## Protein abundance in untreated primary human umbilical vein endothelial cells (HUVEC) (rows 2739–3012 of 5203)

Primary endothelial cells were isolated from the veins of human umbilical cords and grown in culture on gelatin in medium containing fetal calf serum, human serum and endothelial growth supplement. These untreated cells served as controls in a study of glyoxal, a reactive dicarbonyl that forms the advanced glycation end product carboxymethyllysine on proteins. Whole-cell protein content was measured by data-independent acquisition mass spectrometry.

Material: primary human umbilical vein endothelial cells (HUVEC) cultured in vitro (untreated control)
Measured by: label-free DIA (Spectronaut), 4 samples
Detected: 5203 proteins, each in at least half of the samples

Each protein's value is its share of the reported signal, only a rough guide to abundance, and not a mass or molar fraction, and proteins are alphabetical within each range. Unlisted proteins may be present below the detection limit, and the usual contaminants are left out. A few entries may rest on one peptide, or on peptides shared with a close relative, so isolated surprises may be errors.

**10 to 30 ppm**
AARS2
ADIRF
ADISSP
ADNP
ADPGK
AGFG1
AK6
ALAD
ALDH4A1
AMPD2
ANAPC5
AP1S1
ARFIP1
ARHGEF15
ASAP2
ASL
ATG7
ATP11A
ATP1B1
ATP5F1E/ATP5F1EP2
ATP6V0A2
ATXN2
BABAM2
BIRC6
BRK1
BROX
BUD31
C1QTNF5
C2CD2
CARD16
CASP7
CAV2
CBX1
CCDC12
CCDC93
CCS
CD276
CD47
CDC16
CDH13
CDIPT
CHCHD2
CHMP2A
CHTOP
CLPTM1L
CMBL
CNOT6L
CNRIP1
CNTRL
COG3
COMMD9
CPQ
CSTF2T
CTPS2
CTTNBP2NL
DEGS1
DNAJC16
DNAJC2
DR1
EIF2D
ELMO1
EMC3
EML3
EPHB4
EPN1
ETV6
EXOSC2
FANCI
FCGRT
FDX1
FIP1L1
FKBP11
FKBP15
FKBP5
GBP4
GET4
GHITM
GLRX5
GLYR1
GNAI3
GNB3
GNPNAT1
GOPC
GSPT2
GSTT1
GTF2F2
GTPBP1
H3-3A
HDGFL3
HHIP
HSDL1
HSPA13
HSPA14
HTRA2
ICAM1
IDH3G
IDI1
IGFBP7
INTS13
IPO11
IPO8
IRF2BP2
ISOC2
ITGA3
IWS1
JCAD
KIF13B
KNTC1
KPNA1
KRR1
L3HYPDH
LAMTOR4
LANCL1
LIPA
LYAR
LZIC
MAPK14
MFSD10
MGLL
MICAL1
MICOS13
MICU1
MIX23
MLKL
MRPL23
MRPL41
MRPL51
MRPS12
MRPS30
MRPS7
MRTFB
MSI2
MTMR10
MTMR6
MTX1
NAGA
NAPG
NAPRT
NCBP2
NDC80
NDRG3
NDUFA2
NDUFA7
NDUFAB1
NDUFC2
NEDD4
NELFCD
NIFK
NIP7
NME2P1
NME3
NOC4L
NOP14
NOP16
NOP53
NOSIP
NRM
NTPCR
NUDCD3
NUP35
NUP43
NUP58
OSBPL9
OTUD6B
OTULIN
P4HA3
PACSIN3
PAIP2
PAXX
PBRM1
PDP1
PDXK
PELO
PLA2G4A
PMVK
POFUT2
PPP1R21
PPP1R9B
PPP2R5E
PPWD1
PQBP1
PRPS2
PTBP3
PTDSS1
PTGFRN
PUDP
PUS7
QNG1
RAB12
RAB5B
RABGAP1
RANBP6
RBM12B
RBMS2
RBX1
RFC2
RMDN3
RNF40
RNMT
RPA2
RPL36AL
RPL37A
RPP30
RPRD2
RRP9
RYR3
SACS
SCAF4
SCYL2
SDF2
SEC14L2
SEC62
SEH1L
SEPTIN3
SIGMAR1
SLC12A7
SLC25A20
SLC30A1
SLC9A1
SMARCC1
SNCG
SPC24
SPG21
SPHK1
SPNS1
SRPK1
SRSF4
STAM2
STAT5A
STING1
STK24
STX4
STX8
STXBP2
SYNJ2
TAOK2
TAP1
TBRG4
TEK
THOC6
THYN1
TMEM126A
TMEM14C
TMEM258
TMEM87A
TNFSF4
TOR1B
TP53RK
TRADD
TRIM47
TSC22D2
TSG101
TTC1
TTC27
TUBAL3
UBAP2
UBE2O
UBQLN4
UFC1
UFSP2
USP4
UTP14A
UTP15
VAMP7
VIPAS39
VPS51
VPS53
WASHC3
WDR18
WDR26
XPO4
XRCC1
ZNF622
ZPR1